**Proteins of human maxillary and mandibular bone released by direct in-bone tryptic digestion**

Small pieces of jaw bone removed during oral surgery, from both the maxilla and the mandible and from both healthy and diseased sites, were digested with trypsin directly inside the intact bone. Disulfide bonds were not reduced or alkylated first, and some pieces were pre-washed with propan-2-ol. The released peptides were identified by LC-MS/MS. This approach samples the proteins that trypsin can reach in the mineralised tissue, not an exhaustive bone extract.

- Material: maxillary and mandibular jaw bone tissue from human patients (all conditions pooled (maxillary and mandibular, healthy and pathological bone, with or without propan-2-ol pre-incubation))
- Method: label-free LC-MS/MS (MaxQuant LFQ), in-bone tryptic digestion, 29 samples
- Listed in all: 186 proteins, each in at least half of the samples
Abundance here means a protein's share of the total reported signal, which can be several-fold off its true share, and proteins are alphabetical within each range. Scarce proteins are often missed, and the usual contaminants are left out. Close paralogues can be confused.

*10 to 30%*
gene,protein
COL1A2,Collagen alpha-2(I) chain
HBB,Hemoglobin subunit beta

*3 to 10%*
symbol,protein_name
FGA,Fibrinogen alpha chain
FGB,Fibrinogen beta chain
FGG,Fibrinogen gamma chain
HBA1,Hemoglobin subunit alpha

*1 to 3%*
symbol,description
AHNAK,Neuroblast differentiation-associated protein AHNAK
ALB,Albumin
APOA1,Apolipoprotein A-I
C3,Complement C3
COL12A1,Collagen alpha-1(XII) chain
COL1A1,Collagen alpha-1(I) chain
COL3A1,Collagen alpha-1(III) chain
GAPDH,Glyceraldehyde-3-phosphate dehydrogenase
H4C1,Histone H4
HBD,Hemoglobin subunit delta
SLC4A1,Band 3 anion transport protein
VIM,Vimentin

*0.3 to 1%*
symbol,protein
A2M,Alpha-2-macroglobulin
AHSG,Alpha-2-HS-glycoprotein
ANK1,Ankyrin-1
ANXA1,Annexin A1
APOB,Apolipoprotein B-100
ATP5F1B,"ATP synthase F(1) complex subunit beta, mitochondrial"
BLVRB,Flavin reductase (NADPH)
CA1,Carbonic anhydrase 1
F2,Prothrombin
FN1,Fibronectin
ITIH1,Inter-alpha-trypsin inhibitor heavy chain H1
ITIH2,Inter-alpha-trypsin inhibitor heavy chain H2
LUM,Lumican
MEPE,Matrix extracellular phosphoglycoprotein
MYH9,Myosin-9
PFN1,Profilin-1
PGK1,Phosphoglycerate kinase 1
PKM,Pyruvate kinase PKM
PRDX2,Peroxiredoxin-2
PRDX6,Peroxiredoxin-6
SERPINF1,Pigment epithelium-derived factor
SERPINH1,Serpin H1
SPTA1,"Spectrin alpha chain, erythrocytic 1"
SPTB,"Spectrin beta chain, erythrocytic"
THBS1,Thrombospondin-1
TLN1,Talin-1

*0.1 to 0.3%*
gene,description
ACTN4,Alpha-actinin-4
AEBP1,Adipocyte enhancer-binding protein 1
AGT,Angiotensinogen
ALDOA,Fructose-bisphosphate aldolase A
ANXA2,Annexin A2
ANXA5,Annexin A5
ANXA6,Annexin A6
APOA2,Apolipoprotein A-II
ASPN,Asporin
ATP5F1A,"ATP synthase F(1) complex subunit alpha, mitochondrial"
BGN,Biglycan
CA2,Carbonic anhydrase 2
CAP1,Adenylyl cyclase-associated protein 1
CHAD,Chondroadherin
CLTC,Clathrin heavy chain 1
CLU,Clusterin
COL14A1,Collagen alpha-1(XIV) chain
COL6A1,Collagen alpha-1(VI) chain
COL6A2,Collagen alpha-2(VI) chain
CP,Ceruloplasmin
DPYSL2,Dihydropyrimidinase-related protein 2
EEF1A1/EEF1A1P5,Elongation factor 1-alpha 1
EMILIN1,EMILIN-1
ENO1,Alpha-enolase
F13A1,Coagulation factor XIII A chain
FLNB,Filamin-B
GDI2,Rab GDP dissociation inhibitor beta
GSTP1,Glutathione S-transferase P
H1-0,Histone H1.0
HADHA,"Trifunctional enzyme subunit alpha, mitochondrial"
HNRNPA2B1,Heterogeneous nuclear ribonucleoproteins A2/B1
HNRNPK,Heterogeneous nuclear ribonucleoprotein K
HSP90AB1,Heat shock protein HSP 90-beta
HSP90B1,Endoplasmin
HSPA5,Endoplasmic reticulum chaperone BiP
HSPB1,Heat shock protein beta-1
HSPD1,"60 kDa heat shock protein, mitochondrial"
HSPG2,Basement membrane-specific heparan sulfate proteoglycan core protein
IGKC,Immunoglobulin kappa constant
IQGAP1,Ras GTPase-activating-like protein IQGAP1
KNG1,Kininogen-1
LDHB,L-lactate dehydrogenase B chain
LMNA,Prelamin-A/C
OMD,Osteomodulin
PLG,Plasminogen
PLS3,Plastin-3
RPN2,Dolichyl-diphosphooligosaccharide--protein glycosyltransferase subunit 2
S100A10,Protein S100-A10
SNCA,Alpha-synuclein
TF,Serotransferrin
TPM4,Tropomyosin alpha-4 chain
TUBB,Tubulin beta chain
VCL,Vinculin
VCP,Transitional endoplasmic reticulum ATPase
VTN,Vitronectin
YWHAE,14-3-3 protein epsilon
YWHAZ,14-3-3 protein zeta/delta

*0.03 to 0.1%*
gene_name,name
APOE,Apolipoprotein E
ARL6IP5,PRA1 family protein 3
BGLAP,Osteocalcin
CALD1,Caldesmon
CALM2/CALM1/CALM3,Calmodulin-2
CAND1,Cullin-associated NEDD8-dissociated protein 1
CAPNS1,Calpain small subunit 1
CAT,Catalase
CAVIN1,Caveolae-associated protein 1
CCT2,T-complex protein 1 subunit beta
CCT3,T-complex protein 1 subunit gamma
CCT5,T-complex protein 1 subunit epsilon
CFB,Complement factor B
CFH,Complement factor H
CKAP4,Cytoskeleton-associated protein 4
CKB,Creatine kinase B-type
CLEC3B,Tetranectin
COL6A3,Collagen alpha-3(VI) chain
COPA,Coatomer subunit alpha
CYB5R3,NADH-cytochrome b5 reductase 3
DPYSL3,Dihydropyrimidinase-related protein 3
DYNC1H1,Cytoplasmic dynein 1 heavy chain 1
EEF1D,Elongation factor 1-delta
EEF2,Elongation factor 2
EHD2,EH domain-containing protein 2
EPB41,Protein 4.1
EPB42,Protein 4.2
ESD,S-formylglutathione hydrolase
HMGB1,High mobility group protein B1
HNRNPA3,Heterogeneous nuclear ribonucleoprotein A3
HNRNPU,Heterogeneous nuclear ribonucleoprotein U
HSP90AA1,Heat shock protein HSP 90-alpha
HSPA1B/HSPA1A,Heat shock 70 kDa protein 1B
IGHM,Immunoglobulin heavy constant mu
KCTD12,BTB/POZ domain-containing protein KCTD12
MACROH2A1,Core histone macro-H2A.1
MDH2,"Malate dehydrogenase, mitochondrial"
MPP1,55 kDa erythrocyte membrane protein
MSN,Moesin
NME2/NME1,Nucleoside diphosphate kinase B
OGN,Mimecan
P4HB,Protein disulfide-isomerase
PARK7,Parkinson disease protein 7
PCOLCE,Procollagen C-endopeptidase enhancer 1
PDIA6,Protein disulfide-isomerase A6
PPIA,Peptidyl-prolyl cis-trans isomerase A
PPIB,Peptidyl-prolyl cis-trans isomerase B
PTBP1,Polypyrimidine tract-binding protein 1
RACK1,Small ribosomal subunit protein RACK1
RPL3,Large ribosomal subunit protein uL3
RPL6,Large ribosomal subunit protein eL6
RPSA/RPSA2,Small ribosomal subunit protein uS2
RRBP1,Ribosome-binding protein 1
RTN4,Reticulon-4
SEPTIN2,Septin-2
SEPTIN9,Septin-9
SERPING1,Plasma protease C1 inhibitor
SPTAN1,"Spectrin alpha chain, non-erythrocytic 1"
STOM,Stomatin
TAGLN2,Transgelin-2
TCP1,T-complex protein 1 subunit alpha
TGFBI,Transforming growth factor-beta-induced protein ig-h3
TNN,Tenascin-N
TUFM,"Elongation factor Tu, mitochondrial"
VAT1,Synaptic vesicle membrane protein VAT-1 homolog
VCAN,Versican core protein
VWF,von Willebrand factor

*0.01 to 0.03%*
gene,description
ACO2,"Aconitate hydratase, mitochondrial"
ATP5PB,"ATP synthase peripheral stalk subunit b, mitochondrial"
CCT4,T-complex protein 1 subunit delta
CCT6A,T-complex protein 1 subunit zeta
CTSD,Cathepsin D
ESYT1,Extended synaptotagmin-1
FMOD,Fibromodulin
GANAB,Neutral alpha-glucosidase AB
H1-10,Histone H1.10
HSD17B10,3-hydroxyacyl-CoA dehydrogenase type-2
LDHA,L-lactate dehydrogenase A chain
PPP2R1A,Serine/threonine-protein phosphatase 2A 65 kDa regulatory subunit A alpha isoform
RPLP0,Large ribosomal subunit protein uL10
UBA1,Ubiquitin-like modifier-activating enzyme 1
USP5,Ubiquitin carboxyl-terminal hydrolase 5
XRCC5,X-ray repair cross-complementing protein 5

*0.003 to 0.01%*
gene,name
TTN,Titin

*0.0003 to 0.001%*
gene,protein
MYH7/MYH6,Myosin-7

Type I collagen leads the list, and other matrix components such as type III, XII and VI collagens, lumican, osteomodulin and the mineralisation-related phosphoprotein MEPE also appear. Much of the rest is blood: hemoglobin chains, fibrinogen, albumin and red-cell membrane proteins such as band 3, erythrocytic spectrins and ankyrin-1, which reflects the blood and marrow that surgical jaw bone contains. Because disulfides were left intact, proteins that depend on them, and proteins trapped deep in the mineral, are probably under-represented. Values are each protein's share of the summed intensity, not absolute amounts.